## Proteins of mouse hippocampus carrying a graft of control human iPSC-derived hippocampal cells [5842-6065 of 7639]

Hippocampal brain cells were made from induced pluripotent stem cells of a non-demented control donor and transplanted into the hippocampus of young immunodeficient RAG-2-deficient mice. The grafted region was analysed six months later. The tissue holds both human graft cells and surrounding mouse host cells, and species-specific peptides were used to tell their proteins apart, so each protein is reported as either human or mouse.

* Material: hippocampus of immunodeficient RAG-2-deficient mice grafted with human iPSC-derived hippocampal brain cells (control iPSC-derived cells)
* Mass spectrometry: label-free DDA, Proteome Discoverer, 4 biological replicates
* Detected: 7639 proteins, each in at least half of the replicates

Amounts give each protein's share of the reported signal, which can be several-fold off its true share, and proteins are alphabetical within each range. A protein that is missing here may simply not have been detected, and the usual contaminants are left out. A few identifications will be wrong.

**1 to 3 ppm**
ABL1 (Tyrosine-protein kinase ABL1) [P00519] from Homo sapiens; Acss2 (Acetyl-coenzyme A synthetase, cytoplasmic) [Q9QXG4] from Mus musculus; ADGRB3 (Adhesion G protein-coupled receptor B3) [O60242] from Homo sapiens; Adgrl1 (Adhesion G protein-coupled receptor L1) [Q80TR1] from Mus musculus; Aldh1l2 (Mitochondrial 10-formyltetrahydrofolate dehydrogenase) [Q8K009] from Mus musculus; Ankh (Mineralization regulator ANKH) [Q9JHZ2] from Mus musculus; ANKRD17 (Ankyrin repeat domain-containing protein 17) [O75179] from Homo sapiens; ANKRD50 (Ankyrin repeat domain-containing protein 50) [Q9ULJ7] from Homo sapiens.
Anln (Anillin) [Q8K298] from Mus musculus; Apeh (Acylamino-acid-releasing enzyme) [Q8R146] from Mus musculus; ARFGEF1 (Brefeldin A-inhibited guanine nucleotide-exchange protein 1) [Q9Y6D6] from Homo sapiens; Arhgap21 (Rho GTPase-activating protein 21) [Q6DFV3] from Mus musculus; Arl4c (ADP-ribosylation factor-like protein 4C) [P61208] from Mus musculus; Arl8a (ADP-ribosylation factor-like protein 8A) [Q8VEH3] from Mus musculus; ARMT1 (Damage-control phosphatase ARMT1) [Q9H993] from Homo sapiens; Arsa (Arylsulfatase A) [P50428] from Mus musculus.
ARSA (Arylsulfatase A) [P15289] from Homo sapiens; Asns (Asparagine synthetase [glutamine-hydrolyzing]) [Q61024] from Mus musculus; Atat1 (Alpha-tubulin N-acetyltransferase 1) [Q8K341] from Mus musculus; AUP1 (Lipid droplet-regulating VLDL assembly factor AUP1) [Q9Y679] from Homo sapiens; BLTP1 (Bridge-like lipid transfer protein family member 1) [Q2LD37] from Homo sapiens; BNIP3 (BCL2/adenovirus E1B 19 kDa protein-interacting protein 3) [Q12983] from Homo sapiens; BRD3 (Bromodomain-containing protein 3) [Q15059] from Homo sapiens; BSDC1 (BSD domain-containing protein 1) [Q9NW68] from Homo sapiens.
Cacnb2 (Voltage-dependent L-type calcium channel subunit beta-2) [Q8CC27] from Mus musculus; Calb2 (Calretinin) [Q08331] from Mus musculus; CAMK1D (Calcium/calmodulin-dependent protein kinase type 1D) [Q8IU85] from Homo sapiens; Capg (Macrophage-capping protein) [P24452] from Mus musculus; Capza1 (F-actin-capping protein subunit alpha-1) [P47753] from Mus musculus; Cars1 (Cysteine--tRNA ligase, cytoplasmic) [Q9ER72] from Mus musculus; Cd44 (CD44 antigen) [P15379] from Mus musculus; Cdip1 (Cell death-inducing p53-target protein 1) [Q9DB75] from Mus musculus.
CFAP20 (Cilia- and flagella-associated protein 20) [Q9Y6A4] from Homo sapiens; Chchd2 (Coiled-coil-helix-coiled-coil-helix domain-containing protein 2) [Q9D1L0] from Mus musculus; CIAO3 (Cytosolic iron-sulfur assembly component 3) [Q9H6Q4] from Homo sapiens; COG7 (Conserved oligomeric Golgi complex subunit 7) [P83436] from Homo sapiens; COQ8A (Atypical kinase COQ8A, mitochondrial) [Q8NI60] from Homo sapiens; Cpne7 (Copine-7) [Q0VE82] from Mus musculus; CSMD1 (CUB and sushi domain-containing protein 1) [Q96PZ7] from Homo sapiens; Csnk1d (Casein kinase I isoform delta) [Q9DC28] from Mus musculus.
Cuedc2 (CUE domain-containing protein 2) [Q9CXX9] from Mus musculus; Cyth1 (Cytohesin-1) [Q9QX11] from Mus musculus; DERA (Deoxyribose-phosphate aldolase) [Q9Y315] from Homo sapiens; DHRS11 (Dehydrogenase/reductase SDR family member 11) [Q6UWP2] from Homo sapiens; DNAJB12 (DnaJ homolog subfamily B member 12) [Q9NXW2] from Homo sapiens; Dnal1 (Dynein axonemal light chain 1) [Q05A62] from Mus musculus; DVL3 (Segment polarity protein dishevelled homolog DVL-3) [Q92997] from Homo sapiens; Echdc1 (Ethylmalonyl-CoA decarboxylase) [Q9D9V3] from Mus musculus.
EFR3A (Protein EFR3 homolog A) [Q14156] from Homo sapiens; Eif3c (Eukaryotic translation initiation factor 3 subunit C) [Q8R1B4] from Mus musculus; EIF3F (Eukaryotic translation initiation factor 3 subunit F) [O00303] from Homo sapiens; Eif4e (Eukaryotic translation initiation factor 4E) [P63073] from Mus musculus; Eif4h (Eukaryotic translation initiation factor 4H) [Q9WUK2] from Mus musculus; ELAPOR1 (Endosome/lysosome-associated apoptosis and autophagy regulator 1) [Q6UXG2] from Homo sapiens; Elmod1 (ELMO domain-containing protein 1) [Q3V1U8] from Mus musculus; Emd (Emerin) [O08579] from Mus musculus.
Epha7 (Ephrin type-A receptor 7) [Q61772] from Mus musculus; ERG28 (Ergosterol biosynthetic protein 28 homolog) [Q9UKR5] from Homo sapiens; Erlin2 (Erlin-2) [Q8BFZ9] from Mus musculus; Exoc2 (Exocyst complex component 2) [Q9D4H1] from Mus musculus; Exoc4 (Exocyst complex component 4) [O35382] from Mus musculus; EXOSC6 (Exosome complex component MTR3) [Q5RKV6] from Homo sapiens; FAM120B (Constitutive coactivator of peroxisome proliferator-activated receptor gamma) [Q96EK7] from Homo sapiens; Fam168a (Protein FAM168A) [Q8BGZ2] from Mus musculus.
FAM171A1 (Protein FAM171A1) [Q5VUB5] from Homo sapiens; FASTKD5 (FAST kinase domain-containing protein 5, mitochondrial) [Q7L8L6] from Homo sapiens; FBXL16 (F-box/LRR-repeat protein 16) [Q8N461] from Homo sapiens; FCSK (L-fucose kinase) [Q8N0W3] from Homo sapiens; Gabra2 (Gamma-aminobutyric acid receptor subunit alpha-2) [P26048] from Mus musculus; GALC (Galactocerebrosidase) [P54803] from Homo sapiens; Gas7 (Growth arrest-specific protein 7) [Q60780] from Mus musculus; GCLM (Glutamate--cysteine ligase regulatory subunit) [P48507] from Homo sapiens.
GEMIN5 (Gem-associated protein 5) [Q8TEQ6] from Homo sapiens; Gmps (GMP synthase [glutamine-hydrolyzing]) [Q3THK7] from Mus musculus; GPR89B (Golgi pH regulator B) [P0CG08] from Homo sapiens; GPRC5B (G-protein coupled receptor family C group 5 member B) [Q9NZH0] from Homo sapiens; Grn (Progranulin) [P28798] from Mus musculus; Gspt1 (Eukaryotic peptide chain release factor GTP-binding subunit ERF3A) [Q8R050] from Mus musculus; GSTM1 (Glutathione S-transferase Mu 1) [P09488] from Homo sapiens; HDAC1 (Histone deacetylase 1) [Q13547] from Homo sapiens.
HECW1 (E3 ubiquitin-protein ligase HECW1) [Q76N89] from Homo sapiens; Hsd17b8 ((3R)-3-hydroxyacyl-CoA dehydrogenase) [P50171] from Mus musculus; HYCC2 (Hyccin 2) [Q8IXS8] from Homo sapiens; Inpp4a (Inositol polyphosphate-4-phosphatase type I A) [Q9EPW0] from Mus musculus; IP6K1 (Inositol hexakisphosphate kinase 1) [Q92551] from Homo sapiens; ITGA7 (Integrin alpha-7) [Q13683] from Homo sapiens; JAKMIP2 (Janus kinase and microtubule-interacting protein 2) [Q96AA8] from Homo sapiens; Kalrn (Kalirin) [A2CG49] from Mus musculus.
KBTBD6 (Kelch repeat and BTB domain-containing protein 6) [Q86V97] from Homo sapiens; Kcnab1 (Voltage-gated potassium channel subunit beta-1) [P63143] from Mus musculus; Ktn1 (Kinectin) [Q61595] from Mus musculus; KYAT1 (Kynurenine--oxoglutarate transaminase 1) [Q16773] from Homo sapiens; LAMA1 (Laminin subunit alpha-1) [P25391] from Homo sapiens; Lamp1 (Lysosome-associated membrane glycoprotein 1) [P11438] from Mus musculus; LBR (Delta(14)-sterol reductase LBR) [Q14739] from Homo sapiens; LMOD1 (Leiomodin-1) [P29536] from Homo sapiens.
LSM4 (U6 snRNA-associated Sm-like protein LSm4) [Q9Y4Z0] from Homo sapiens; Lsm4 (U6 snRNA-associated Sm-like protein LSm4) [Q9QXA5] from Mus musculus; LYRM4 (LYR motif-containing protein 4) [Q9HD34] from Homo sapiens; Lyz1 (Lysozyme C-1) [P17897] from Mus musculus; Mdp1 (Magnesium-dependent phosphatase 1) [Q9D967] from Mus musculus; MECR (Enoyl-[acyl-carrier-protein] reductase, mitochondrial) [Q9BV79] from Homo sapiens; Mesd (LRP chaperone MESD) [Q9ERE7] from Mus musculus; MFAP2 (Microfibrillar-associated protein 2) [P55001] from Homo sapiens.
MRPL21 (Large ribosomal subunit protein bL21m) [Q7Z2W9] from Homo sapiens; MRPL34 (Large ribosomal subunit protein bL34m) [Q9BQ48] from Homo sapiens; MRPL55 (Large ribosomal subunit protein mL55) [Q7Z7F7] from Homo sapiens; Mtcl3 (Microtubule cross-linking factor 3) [Q6NZL0] from Mus musculus; Mtfr1l (Mitochondrial fission regulator 1-like) [Q9CWE0] from Mus musculus; MTPAP (Poly(A) RNA polymerase, mitochondrial) [Q9NVV4] from Homo sapiens; MVK (Mevalonate kinase) [Q03426] from Homo sapiens; MYH11 (Myosin-11) [P35749] from Homo sapiens.
MYH14 (Myosin-14) [Q7Z406] from Homo sapiens; Myl9 (Myosin regulatory light polypeptide 9) [Q9CQ19] from Mus musculus; MYLK (Myosin light chain kinase, smooth muscle) [Q15746] from Homo sapiens; Nagk (N-acetyl-D-glucosamine kinase) [Q9QZ08] from Mus musculus; Napg (Gamma-soluble NSF attachment protein) [Q9CWZ7] from Mus musculus; NEK9 (Serine/threonine-protein kinase Nek9) [Q8TD19] from Homo sapiens; Nfs1 (Cysteine desulfurase) [Q9Z1J3] from Mus musculus; NIBAN2 (Protein Niban 2) [Q96TA1] from Homo sapiens.
NMNAT3 (Nicotinamide/nicotinic acid mononucleotide adenylyltransferase 3) [Q96T66] from Homo sapiens; Nudt2 (Bis(5'-nucleosyl)-tetraphosphatase [asymmetrical]) [P56380] from Mus musculus; OGFRL1 (Opioid growth factor receptor-like protein 1) [Q5TC84] from Homo sapiens; OSBPL3 (Oxysterol-binding protein-related protein 3) [Q9H4L5] from Homo sapiens; PAK5 (Serine/threonine-protein kinase PAK 5) [Q9P286] from Homo sapiens; PARL (Presenilin-associated rhomboid-like protein, mitochondrial) [Q9H300] from Homo sapiens; PCBP3 (Poly(rC)-binding protein 3) [P57721] from Homo sapiens; PCDH17 (Protocadherin-17) [O14917] from Homo sapiens.
PCOLCE (Procollagen C-endopeptidase enhancer 1) [Q15113] from Homo sapiens; PDCD4 (Programmed cell death protein 4) [Q53EL6] from Homo sapiens; Pde1b (Dual specificity calcium/calmodulin-dependent 3',5'-cyclic nucleotide phosphodiesterase 1B) [Q01065] from Mus musculus; Pde4a (3',5'-cyclic-AMP phosphodiesterase 4A) [O89084] from Mus musculus; Pdk3 ([Pyruvate dehydrogenase (acetyl-transferring)] kinase isozyme 3, mitochondrial) [Q922H2] from Mus musculus; Pex5l (PEX5-related protein) [Q8C437] from Mus musculus; PGP (Glycerol-3-phosphate phosphatase) [A6NDG6] from Homo sapiens; PIK3CA (Phosphatidylinositol 4,5-bisphosphate 3-kinase catalytic subunit alpha isoform) [P42336] from Homo sapiens.
Plch2 (1-phosphatidylinositol 4,5-bisphosphate phosphodiesterase eta-2) [A2AP18] from Mus musculus; Plcl1 (Inactive phospholipase C-like protein 1) [Q3USB7] from Mus musculus; PLEKHA6 (Pleckstrin homology domain-containing family A member 6) [Q9Y2H5] from Homo sapiens; Plin3 (Perilipin-3) [Q9DBG5] from Mus musculus; PLTP (Phospholipid transfer protein) [P55058] from Homo sapiens; PPP1R18 (Phostensin) [Q6NYC8] from Homo sapiens; Ppp1r2 (Protein phosphatase inhibitor 2) [Q9DCL8] from Mus musculus; Ppp1r21 (Protein phosphatase 1 regulatory subunit 21) [Q3TDD9] from Mus musculus.
PPP2R2C (Serine/threonine-protein phosphatase 2A 55 kDa regulatory subunit B gamma isoform) [Q9Y2T4] from Homo sapiens; Psmd1 (26S proteasome non-ATPase regulatory subunit 1) [Q3TXS7] from Mus musculus; Psmd2 (26S proteasome non-ATPase regulatory subunit 2) [Q8VDM4] from Mus musculus; Ptprd (Receptor-type tyrosine-protein phosphatase delta) [Q64487] from Mus musculus; PUF60 (Poly(U)-binding-splicing factor PUF60) [Q9UHX1] from Homo sapiens; PUM2 (Pumilio homolog 2) [Q8TB72] from Homo sapiens; PWP1 (Periodic tryptophan protein 1 homolog) [Q13610] from Homo sapiens; Rab11fip5 (Rab11 family-interacting protein 5) [Q8R361] from Mus musculus.
RAB13 (Ras-related protein Rab-13) [P51153] from Homo sapiens; Rab23 (Ras-related protein Rab-23) [P35288] from Mus musculus; Rab5a (Ras-related protein Rab-5A) [Q9CQD1] from Mus musculus; Rad21 (Double-strand-break repair protein rad21 homolog) [Q61550] from Mus musculus; Rcc2 (Protein RCC2) [Q8BK67] from Mus musculus; Rdx (Radixin) [P26043] from Mus musculus; RETREG1 (Reticulophagy regulator 1) [Q9H6L5] from Homo sapiens; RETREG3 (Reticulophagy regulator 3) [Q86VR2] from Homo sapiens.
Rftn2 (Raftlin-2) [Q8CHX7] from Mus musculus; Rmc1 (Regulator of MON1-CCZ1 complex) [Q8VC42] from Mus musculus; Rnase4 (Ribonuclease 4) [Q9JJH1] from Mus musculus; Rplp2 (Large ribosomal subunit protein P2) [P99027] from Mus musculus; Rraga (Ras-related GTP-binding protein A) [Q80X95] from Mus musculus; Rras (Ras-related protein R-Ras) [P10833] from Mus musculus; Rwdd1 (RWD domain-containing protein 1) [Q9CQK7] from Mus musculus; S100A11 (Protein S100-A11) [P31949] from Homo sapiens.
Scamp3 (Secretory carrier-associated membrane protein 3) [O35609] from Mus musculus; SEC24A (Protein transport protein Sec24A) [O95486] from Homo sapiens; Sema7a (Semaphorin-7A) [Q9QUR8] from Mus musculus; SETD7 (Histone-lysine N-methyltransferase SETD7) [Q8WTS6] from Homo sapiens; Sh2d5 (SH2 domain-containing protein 5) [Q8JZW5] from Mus musculus; SHANK3 (SH3 and multiple ankyrin repeat domains protein 3) [Q9BYB0] from Homo sapiens; SHROOM2 (Protein Shroom2) [Q13796] from Homo sapiens; Slc17a6 (Vesicular glutamate transporter 2) [Q8BLE7] from Mus musculus.
SLC1A6 (Excitatory amino acid transporter 4) [P48664] from Homo sapiens; Slc2a13 (Proton myo-inositol cotransporter) [Q3UHK1] from Mus musculus; SLC7A1 (High affinity cationic amino acid transporter 1) [P30825] from Homo sapiens; SLCO1C1 (Solute carrier organic anion transporter family member 1C1) [Q9NYB5] from Homo sapiens; Slirp (SRA stem-loop-interacting RNA-binding protein, mitochondrial) [Q9D8T7] from Mus musculus; SMARCD3 (SWI/SNF-related matrix-associated actin-dependent regulator of chromatin subfamily D member 3) [Q6STE5] from Homo sapiens; SMCHD1 (Structural maintenance of chromosomes flexible hinge domain-containing protein 1) [A6NHR9] from Homo sapiens; Snta1 (Alpha-1-syntrophin) [Q61234] from Mus musculus.
Snupn (Snurportin-1) [Q80W37] from Mus musculus; SORCS1 (VPS10 domain-containing receptor SorCS1) [Q8WY21] from Homo sapiens; SPATA33 (Spermatogenesis-associated protein 33) [Q96N06] from Homo sapiens; SPATS2L (SPATS2-like protein) [Q9NUQ6] from Homo sapiens; SPRED1 (Sprouty-related, EVH1 domain-containing protein 1) [Q7Z699] from Homo sapiens; Srrt (Serrate RNA effector molecule homolog) [Q99MR6] from Mus musculus; STAM2 (Signal transducing adapter molecule 2) [O75886] from Homo sapiens; Stk26 (Serine/threonine-protein kinase 26) [Q99JT2] from Mus musculus.
SULT1A1 (Sulfotransferase 1A1) [P50225] from Homo sapiens; SURF1 (Surfeit locus protein 1) [Q15526] from Homo sapiens; Syt7 (Synaptotagmin-7) [Q9R0N7] from Mus musculus; Tenm4 (Teneurin-4) [Q3UHK6] from Mus musculus; Tgfbi (Transforming growth factor-beta-induced protein ig-h3) [P82198] from Mus musculus; THUMPD3 (tRNA (guanine(6)-N(2))-methyltransferase THUMP3) [Q9BV44] from Homo sapiens; TIMM22 (Mitochondrial import inner membrane translocase subunit Tim22) [Q9Y584] from Homo sapiens; Tm9sf2 (Transmembrane 9 superfamily member 2) [P58021] from Mus musculus.
TMEM120A (Transmembrane protein 120A) [Q9BXJ8] from Homo sapiens; Tmem19 (Transmembrane protein 19) [Q91W52] from Mus musculus; TMEM245 (Transmembrane protein 245) [Q9H330] from Homo sapiens; Tmem33 (Transmembrane protein 33) [Q9CR67] from Mus musculus; TMOD3 (Tropomodulin-3) [Q9NYL9] from Homo sapiens; Tomm22 (Mitochondrial import receptor subunit TOM22 homolog) [Q9CPQ3] from Mus musculus; TPRKB (EKC/KEOPS complex subunit TPRKB) [Q9Y3C4] from Homo sapiens; Trhde (Thyrotropin-releasing hormone-degrading ectoenzyme) [Q8K093] from Mus musculus.
Tsnax (Translin-associated protein X) [Q9QZE7] from Mus musculus; TSPO (Translocator protein) [P30536] from Homo sapiens; TTC19 (Tetratricopeptide repeat protein 19, mitochondrial) [Q6DKK2] from Homo sapiens; Ttyh3 (Protein tweety homolog 3) [Q6P5F7] from Mus musculus; TUBGCP2 (Gamma-tubulin complex component 2) [Q9BSJ2] from Homo sapiens; UBQLN4 (Ubiquilin-4) [Q9NRR5] from Homo sapiens; UNC119 (Protein unc-119 homolog A) [Q13432] from Homo sapiens; USP30 (Ubiquitin carboxyl-terminal hydrolase 30) [Q70CQ3] from Homo sapiens.
USP39 (Ubiquitin carboxyl-terminal hydrolase 39) [Q53GS9] from Homo sapiens; VAMP3 (Vesicle-associated membrane protein 3) [Q15836] from Homo sapiens; VASP (Vasodilator-stimulated phosphoprotein) [P50552] from Homo sapiens; VMA21 (Vacuolar ATPase assembly integral membrane protein VMA21) [Q3ZAQ7] from Homo sapiens; VPS52 (Vacuolar protein sorting-associated protein 52 homolog) [Q8N1B4] from Homo sapiens; Wasl (Actin nucleation-promoting factor WASL) [Q91YD9] from Mus musculus; Yme1l1 (ATP-dependent zinc metalloprotease YME1L1) [O88967] from Mus musculus; Zfr (Zinc finger RNA-binding protein) [O88532] from Mus musculus.